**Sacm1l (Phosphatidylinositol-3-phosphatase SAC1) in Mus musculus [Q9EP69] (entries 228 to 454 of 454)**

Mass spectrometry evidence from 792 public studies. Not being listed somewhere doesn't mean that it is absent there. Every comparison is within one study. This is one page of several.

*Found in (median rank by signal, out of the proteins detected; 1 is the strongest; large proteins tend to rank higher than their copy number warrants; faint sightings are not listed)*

- cornea | rank 710 of 1100 (1 study)
- cortical cultures (Mus musculus with Human alphaherpesvirus 1) | rank 1400 of 4100 (1 study)
- hepatoma cells | rank 2000 of 8600 (1 study)
- glomerulus | rank 1400 of 4200 (5 studies, 470 to 3200)
- kidney medullary cells | rank 1400 of 4200 (1 study)
- middle cerebral artery | rank 710 of 1100 (1 study)
- T-cell blasts | rank 1400 of 4100 (1 study)
- testis | rank 1600 of 5200 (9 studies, middle half 1200 to 1800)
- Ba/F3 cells | rank 1600 of 5300 (2 studies)
- head | rank 1700 of 5800 (1 study)
- γδT17 cells | rank 1700 of 6100 (1 study)
- primary hepatocytes | rank 1600 of 4900 (2 studies, 1000 to 2100)
- bone marrow pro/pre-B cells | rank 1400 of 4200 (1 study)
- 3T3-L1 adipocytes | rank 1200 of 3000 (1 study)
- KP-1 cells | rank 1400 of 3600 (1 study)
- hippocampal graft (Homo sapiens with Mus musculus) | rank 2000 of 7600 (1 study)
- anterior presomitic mesoderm | rank 2000 of 7500 (1 study)
- NIH-3T3 cells | rank 1600 of 4900 (7 studies, 910 to 3200)
- blood progenitor cells | rank 2100 of 8300 (1 study)
- somites | rank 2000 of 7500 (1 study)
- Hoxb8-derived neutrophils | rank 1500 of 3900 (1 study)
- posterior presomitic mesoderm | rank 2000 of 7400 (1 study)
- prostate | rank 1300 of 3100 (2 studies)
- blastocyst | rank 1700 of 5100 (2 studies, 1300 to 2100)
- AML cells | rank 1800 of 5600 (1 study)
- cortical cultures | rank 1600 of 4200 (1 study)
- MPC3 cells | rank 1200 of 2500 (1 study)
- muscle satellite cells | rank 1300 of 2700 (1 study)
- spermatogonia | rank 1900 of 5900 (2 studies, 1500 to 2300)
- CLU177 cells | rank 1600 of 4100 (1 study)
- hippocampal CA pyramidal cell layer | rank 1500 of 3800 (1 study)
- tibialis anterior muscle | rank 1200 of 2500 (2 studies, 1200 to 1300)
- Pfa1 cells | rank 1600 of 4100 (1 study)
- leukemia stem cells | rank 2000 of 6100 (2 studies, 1700 to 2200)
- lung tumor-derived cells | rank 1100 of 1800 (1 study)
- C2C12 cells | rank 2000 of 6100 (2 studies, 1300 to 2700)
- activated T cells | rank 1200 of 2300 (1 study)
- bone marrow inflammatory monocytes | rank 2100 of 6700 (1 study)
- ventral mesencephalon | rank 980 of 1500 (1 study)
- cortical projection neurons | rank 970 of 1400 (1 study)
- tendon | rank 1500 of 3600 (1 study)
- cecal submucosal edema | rank 1200 of 2100 (1 study)
- immortalized bone marrow-derived macrophages | rank 1900 of 5700 (2 studies, 1800 to 2100)
- olfactory bulb | rank 1600 of 3600 (3 studies, 930 to 1600)
- muscle-tendon junction | rank 1500 of 3400 (1 study)
- muscle stem cells | rank 2000 of 5900 (2 studies, 1400 to 2600)
- KPK cells | rank 1600 of 3700 (1 study)
- kidney (Mus musculus with Mouse kidney parvovirus) | rank 1200 of 2100 (1 study)
- dentate gyrus | rank 1600 of 3800 (2 studies, 1600 to 1700)
- oocytes and preimplantation embryos | rank 1400 of 2600 (1 study)
- embryonic cerebral cortex | rank 2100 of 6200 (2 studies, 1900 to 2300)
- RAW264.7 cells (Mus musculus with Streptococcus suis) | rank 1400 of 2800 (1 study)
- abscess interface (Mus musculus with Staphylococcus aureus) | rank 1300 of 2200 (1 study)
- lens | rank 1500 of 3100 (2 studies, 1200 to 1900)
- neural stem cells | rank 1800 of 4000 (3 studies, 1000 to 3000)
- mIMCD-3 cells | rank 2000 of 5100 (2 studies, 1400 to 2500)
- back skin | rank 1700 of 3600 (1 study)
- RIL-175 cells | rank 1200 of 1900 (1 study)
- kidney cortex | rank 1200 of 1700 (1 study)
- gastruloids | rank 2000 of 5000 (1 study)
- Pfa1 embryonic fibroblasts | rank 1500 of 2800 (1 study)
- forepaw | rank 1700 of 3500 (1 study)
- lens fiber cells | rank 1400 of 2300 (1 study)
- E0771 cells | rank 2300 of 6000 (1 study)
- BMA3.1A7 cells | rank 2200 of 5500 (1 study)
- preMegE bone marrow progenitors | rank 1900 of 4200 (1 study)
- neocortex | rank 2100 of 5100 (1 study)
- round spermatids | rank 2300 of 6100 (2 studies, 2200 to 2500)
- Hoxb8 progenitor cells | rank 2100 of 4800 (1 study)
- preCFU-E bone marrow progenitors | rank 2000 of 4400 (1 study)
- cortical GFP-negative cells | rank 1900 of 3900 (2 studies, 1700 to 2200)
- immortalized macrophages | rank 1800 of 3400 (2 studies, 1300 to 2400)
- tail tendon | rank 1500 of 2300 (1 study)
- cultured hippocampal neurons | rank 2100 of 4400 (1 study)
- kidney abscess (Mus musculus with Staphylococcus aureus) | rank 1500 of 2100 (1 study)
- Hepa 1-6 cells | rank 2600 of 6100 (2 studies, 2400 to 2900)
- dentate gyrus granule cell layer | rank 2100 of 3700 (1 study)
- embryonic stem cells | rank 2400 of 5200 (20 studies, middle half 2000 to 2800)
- CGR8 cells | rank 2700 of 6000 (1 study)
- pre-B cells | rank 2000 of 3100 (1 study)
- calvaria | rank 2400 of 4600 (1 study)
- pluripotent stem cells | rank 3000 of 7000 (1 study)
- fetal liver HSPCs | rank 2300 of 3800 (1 study)
- forearm bone | rank 3100 of 6400 (1 study)
- pancreatic epithelial cells | rank 2800 of 5400 (1 study)
- pelvis | rank 3100 of 6100 (1 study)
- neuroblastoma tumor | rank 3700 of 8200 (2 studies, 3200 to 4200)
- iKras PDAC cells | rank 2900 of 5100 (1 study)
- femur | rank 3200 of 6200 (1 study)
- retinal progenitor cells | rank 3300 of 4700 (1 study)
- lung adenocarcinoma cells | rank 3800 of 5500 (1 study)
- mammary xenograft tumor (Homo sapiens with Mus musculus) | rank 5700 of 8300 (1 study)

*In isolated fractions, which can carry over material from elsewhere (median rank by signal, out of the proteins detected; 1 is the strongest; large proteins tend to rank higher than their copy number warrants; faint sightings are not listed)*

- intestine, integral membranes | rank 78 of 1900 (1 study)
- lung, integral membranes | rank 110 of 2200 (1 study)
- spleen, integral membranes | rank 130 of 2200 (1 study)
- urinary bladder, integral membranes | rank 120 of 1800 (1 study)
- kidney, integral membranes | rank 110 of 1700 (1 study)
- skeletal muscle, integral membranes | rank 110 of 1100 (1 study)
- adipocytes, extracellular vesicles | rank 140 of 1800 (1 study)
- T-cell blasts, exosomes | rank 260 of 3100 (1 study)
- forebrain, integral membranes | rank 200 of 1900 (1 study)
- hippocampus, autophagic vesicles | rank 220 of 1800 (1 study)
- placenta, extracellular vesicles | rank 190 of 1200 (1 study)
- heart, integral membranes | rank 180 of 1100 (1 study)
- GT1-7 cells, light organelle pellet | rank 350 of 3500 (1 study)
- bone marrow, membranes | rank 550 of 8500 (1 study)
- small intestinal epithelial cells, membranes | rank 480 of 6400 (1 study)
- GT1-7 cells, mitochondria | rank 360 of 3400 (1 study)
- brown adipose tissue, mitochondria | rank 330 of 2700 (2 studies, 250 to 400)
- lung, extracellular vesicles | rank 350 of 2600 (1 study)
- kidney, extracted fraction | rank 350 of 2300 (1 study)
- brain, membranes | rank 460 of 3900 (3 studies, 400 to 890)
- testis, 80S ribosomes | rank 280 of 1300 (1 study)
- embryonic fibroblasts, membranes | rank 480 of 3700 (1 study)
- J774 macrophages, light membranes | rank 470 of 3100 (1 study)
- cerebral cortex, synaptosomes | rank 670 of 6400 (2 studies, 580 to 760)
- bone marrow-derived macrophages, phagosomes | rank 400 of 2100 (1 study)
- pancreas, soluble fraction | rank 550 of 4000 (1 study)
- heart, membranes | rank 550 of 3800 (2 studies, 460 to 630)
- bone marrow-derived dendritic cells, phagosomes | rank 420 of 2300 (1 study)
- primary myoblasts, cytoplasm | rank 550 of 3800 (1 study)
- heart, decellularized extracellular matrix | rank 460 of 2600 (1 study)
- cerebral cortex, synaptoneurosomes | rank 850 of 8600 (1 study)
- brown adipocytes, mitochondria | rank 560 of 3200 (1 study)
- gastrocnemius muscle, soluble fraction | rank 660 of 4300 (1 study)
- cerebellum, synaptic membranes | rank 560 of 3000 (1 study)
- splenic dendritic cells, intracellular compartment | rank 390 of 1500 (1 study)
- brain and spinal cord, myelin | rank 710 of 4400 (1 study)
- liver, cytoplasm | rank 880 of 6600 (1 study)
- liver, post-nuclear supernatant | rank 690 of 3800 (1 study)
- brain endothelial cells, extracellular vesicles | rank 790 of 4900 (1 study)
- gonadal white adipocytes, culture medium | rank 940 of 6900 (1 study)
- brain microvessels, microvascular fragments | rank 1100 of 9100 (1 study)
- hippocampus, synaptosomes | rank 810 of 4800 (5 studies, 640 to 880)
- retina, membranes | rank 760 of 4200 (1 study)
- inferior colliculus, synaptosome-enriched P2 fraction | rank 820 of 4700 (1 study)
- brain, synaptoneurosomes | rank 810 of 4300 (1 study)
- striatum, synaptosomes | rank 1100 of 7800 (1 study)
- cerebral cortex, cytosol | rank 1200 of 8200 (1 study)
- striatum synaptosomes, synaptosomes | rank 650 of 2500 (1 study)
- brain, synaptic vesicles | rank 740 of 3100 (1 study)
- hippocampus, synaptic membranes | rank 730 of 2900 (1 study)
- heart left ventricle, soluble fraction | rank 840 of 3800 (1 study)
- hippocampus, cytosol | rank 1200 of 7800 (1 study)
- primary hepatocytes, insoluble fraction | rank 640 of 2200 (1 study)
- cortical neuron neurites, neurites | rank 960 of 4500 (1 study)
- MH-S cells, extracellular vesicles | rank 940 of 4300 (1 study)
- liver, membranes | rank 860 of 3500 (1 study)
- intestinal organoids, mitochondria | rank 760 of 2700 (1 study)
- mesothelial cells, membranes | rank 1100 of 6000 (1 study)
- C2C12 cells, cytoplasm | rank 1200 of 6900 (1 study)
- spinal cord, insoluble fraction | rank 920 of 3800 (1 study)
- cortical neuron soma, soma | rank 1100 of 5800 (1 study)
- RAW264.7 cells, phagosomes | rank 800 of 2800 (1 study)
- prefrontal cortex, synaptic membranes | rank 850 of 3100 (1 study)
- hepatic stellate cells, membranes | rank 980 of 3900 (1 study)
- striatum, synaptic membranes | rank 860 of 3000 (1 study)
- T-cell blasts, T-cell immunological synaptosomes | rank 970 of 3300 (1 study)
- lung, nuclear extract | rank 1500 of 7400 (1 study)
- liver, nuclear extract | rank 1600 of 6500 (1 study)
- embryonic stem cells, chromatin | rank 2100 of 7900 (1 study)

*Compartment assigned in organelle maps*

- endoplasmic reticulum | cortical neurons, primary neurons
- endoplasmic reticulum and golgi apparatus | E14TG2a cells

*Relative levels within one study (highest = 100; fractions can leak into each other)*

- 4-cell embryo 100, metaphase II oocytes 92, 2-cell embryo 89, germinal vesicle oocytes 85, down to blastocyst 22
- kidney 100, lung 89, spleen 31, thymus 27
- 4-cell embryo 100, late 2-cell embryo 88, late 1-cell embryo 85, 8-cell embryo 81, down to blastocyst 47
- gonadal adipose tissue 100, stomach 85, subcutaneous white adipose tissue 78, brain 75, down to kidney 35
- dorsal root ganglion 100, dorsal spinal cord 84, sciatic nerve 65, paw skin 41
- fractions of neural stem cells: nucleus 100, whole 91, cytosol 32
- fractions of 4T1 cells: blebbisomes 100, 2800 g pellet 76, large extracellular vesicles 56, motile vesicles 43, down to small extracellular vesicles 13

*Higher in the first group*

- cytoplasmic fraction of bone marrow cells from INR leukemic mice co-cultured with bone marrow endothelial cells; Compound 27 Elovl1 inhibitor (5 days) vs vehicle: 1.5× (n=3)
- brain of C57BL/6J mice; 4 weeks vs 1 week of age: 1.7× (n=9)
- crude mitochondrial fraction from brown adipose tissue of adult mice; cold (6 °C) for 3 days vs thermoneutrality (30 °C): 1.5× (n=3)
- crude mitochondrial fraction from brown adipose tissue of adult mice; cold (6 °C) for 7 days vs thermoneutrality (30 °C): 3.1× (n=3)
- C2C12 mouse myotubes; sorafenib vs DMSO: 1.9× (n=3)
- primary cortico-hippocampal neurons from Atg16l1flox:CAG-CreTmx mice cultured in vitro; Atg16l1 knockout (tamoxifen) vs wild type (ethanol): 1.6× (n=3)
- mouse embryonic fibroblasts and early iPSC colonies during reprogramming with Yamanaka factors; CYLD-deficient vs wild-type, day 3 of reprogramming: 1.8× (n=3)
- mouse embryonic fibroblasts and early iPSC colonies during reprogramming with Yamanaka factors; CYLD-deficient vs wild-type, day 4 of reprogramming: 1.6× (n=3)
- heart of young mice; cardiac-specific Cox10 knockout vs wild type: 1.5× (n=5)
- neutrophils differentiated from mouse Hoxb8 cells for 4 days vs mouse Hoxb8 cell-derived progenitors, before differentiation; day 4 neutrophils vs day 0 progenitors, control cells: 1.8× (n=3)
- mini-gut organoids grown from mouse Lgr5+ intestinal stem cells in Matrigel; differentiated enterocyte-like state (Wnt inhibition with IWP-2) vs crypt-like state (Wnt stimulation with CHIR99021): 1.6× (n=3)
- mini-gut organoids grown in Matrigel from mouse Lgr5+ intestinal stem cells; differentiated (Wnt inhibition, IWP-2) vs crypt-like (Wnt stimulation, CHIR99021): 1.6× (n=3)
- mitochondria isolated from liver of adult C3H/HeJ mice; DEN-induced tumor vs nontumor tissue of DEN-treated mice: 1.8× (n=9)
- cytoplasmic fraction of livers from 3-month-old C57BL/6 mice; hepatocyte-specific Atg7 knockout vs control: 2.3×
- cytoplasmic fraction of livers from 3-month-old C57BL/6 mice; hepatocyte Atg7 knockout with p62 S351A vs control: 2.3×
- cytoplasmic fraction of livers from 3-month-old C57BL/6 mice; hepatocyte Atg7 knockout with p62 T352A vs control: 1.9×
- neocortex lysate of CD-1 mice; E15.5 vs E14: 1.8× (n=3)
- islets of Langerhans from young adult mice; beta-cell Atg7 knockout vs littermate control: 1.9× (n=3)
- primary hepatocytes isolated from liver of adult male C57BL/6NTac mice and 2D-cultured vs liver of adult male C57BL/6NTac mice; 24 h 2D culture of primary hepatocytes vs whole liver: 1.8× (n=8)
- primary myoblasts isolated from mouse gastrocnemius muscle and expanded in culture; ERK inhibitor (24 h) vs DMSO: 1.7× (n=3)

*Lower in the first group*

- blastocysts from C57BL/6J female x PWK/PhJ male mice, cultured in vitro from 8-cell embryos vs full-grown oocytes of C57BL/6J female mice; blastocyst vs full-grown oocyte: 2.2× (n=2)
- anti-CD3-activated CD8 T cells from spleens of OT-I/Cas9 mice, expanded in culture; Tmed10 knockout vs non-targeting control sgRNA: 1.5× (n=6)
- epiblast-like cells differentiated for 48 h from mouse J1 embryonic stem cells vs naive mouse J1 embryonic stem cells cultured in 2i/LIF; epiblast-like cells (48 h differentiation) vs naive embryonic stem cells, both wild type: 2.6× (n=3)
- epididymal visceral white adipose tissue of mice; 8 weeks high-fat diet vs 8 weeks regular chow: 1.9× (n=5)
- epididymal visceral white adipose tissue of mice; 4 weeks high-fat diet then 4 weeks chow vs 8 weeks regular chow: 2.9× (n=5)
- immortalized mouse macrophages with CRISPR MARCKS knockout; LPS (6 h) vs untreated, in MARCKS knockout cells: 2× (n=3)
- immortalized mouse macrophages with CRISPR MARCKS knockout; LPS (24 h) vs untreated, in MARCKS knockout cells: 1.9× (n=3)
- mouse oocytes and preimplantation embryos; morula vs 8-cell embryo: 1.7× (n=3)
- mouse NIH-3T3 fibroblasts; valinomycin vs vehicle: quantified only in DMSO control (n=3)
- superior mesenteric artery of 14-week-old mice; smooth muscle-specific LRP1 knockout vs wild type: 1.9× (n=4)
- tears of adult female mice; corneal abrasion (18 h) vs basal, in Pax6+/+ mice: 1.8× (n=5)

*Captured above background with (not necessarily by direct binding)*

- streptavidin pull-downs of biotinylated proteins from isolated cortical blood vessels of adult mice with astrocyte-specific AAV expression; astrocyte TurboID endfoot pull-down vs tdTomato control pull-down, both PBS-injected: 4.3× (n=3)
- streptavidin pull-downs of biotinylated proteins from isolated cortical blood vessels of adult mice with astrocyte-specific AAV expression; astrocyte TurboID endfoot pull-down vs tdTomato control pull-down, both LPS-injected: 5.4× (n=3)
- streptavidin pull-downs of V5-FZD4-BioID from mouse bEnd.3 brain endothelial cells vs streptavidin pull-downs of GFP-BioID from mouse bEnd.3 brain endothelial cells; FZD4-BioID pull-down vs GFP-BioID pull-down: 3× (n=2)
- Strep-Tactin pull-downs from short-term expanded primary CD4+ T cells of mice; CD5-OST pull-down vs wild-type control pull-down, anti-CD3 and anti-CD4 stimulation for 30 s: quantified only in CD5 30 s (n=3)
- Strep-Tactin pull-downs from short-term expanded primary CD4+ T cells of mice; CD5-OST pull-down vs wild-type control pull-down, anti-CD3 and anti-CD4 stimulation for 120 s: quantified only in CD5 120 s (n=3)
- anti-FLAG pull-downs from Atg7 knockout mouse embryonic fibroblasts; ATG7(2) pull-down vs empty vector pull-down: 2.2× (n=3)
- acyl-biotin exchange pull-downs from immortalized mouse bone marrow-derived macrophages; hydroxylamine-treated vs no-hydroxylamine control, untreated cells: 3.1× (n=3)
- pull-downs with avidin beads from mouse liver lysate; RACK2 pull-down vs beads without RACK2: 15× (n=2)
- sciatic nerve axoplasm of mice, pulled down with biotinylated RNA; B2 SINE 5' fragment RNA pull-down vs biotin-only pull-down: 4.1× (n=3)
- sciatic nerve axoplasm of mice, pulled down with biotinylated RNA; B2 SINE 3' fragment RNA pull-down vs biotin-only pull-down: 3.7× (n=3)

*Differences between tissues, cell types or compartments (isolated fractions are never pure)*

- extracellular vesicles from mouse 4T1 breast cancer cells; MoVes vs small EVs: 3.8× higher (n=3)
- Mus musculus; brain capillary fraction vs whole brain lysate: 2.2× higher (n=4)
- Mus musculus; GFP-positive interneurons vs GFP-negative cells, both sham: 1.5× lower (n=6)
- Mus musculus; dentate gyrus granule cells vs CA pyramidal cells: 1.6× lower (n=2)
- Mus musculus nuclear extract; kidney vs liver, ZT4: 1.7× lower (n=3)
- Mus musculus nuclear extract; kidney vs liver, ZT7: 2× lower (n=3)
- heart tissue of mice; left atrium vs left ventricle: 1.7× higher (n=3)
- Mus musculus membranes; lung vs liver: 2.4× higher (n=3)
- mouse neural stem cells; nucleus vs cytosol: 3× higher (n=4)
- Mus musculus; sorted mast cells vs total peritoneal exudate cells: 1.8× higher (n=6)
- Mus musculus; outer nuclear layer vs photoreceptor segments, in control mice: 2.1× higher (n=6)
- Mus musculus; epithelial cell-enriched fraction vs whole jejunum tissue: 1.5× higher (n=9)
- Mus musculus T-cell blasts; TIS vs parental cell lysate: 2.2× higher (n=3)
- Mus musculus T-cell blasts; exosomes vs parental cell lysate: 26× higher (n=3)
- Mus musculus T-cell blasts; TIS vs parental cell lysate: 9.9× higher (n=3)
- Mus musculus T-cell blasts; exosomes vs parental cell lysate: 2.7× higher (n=3)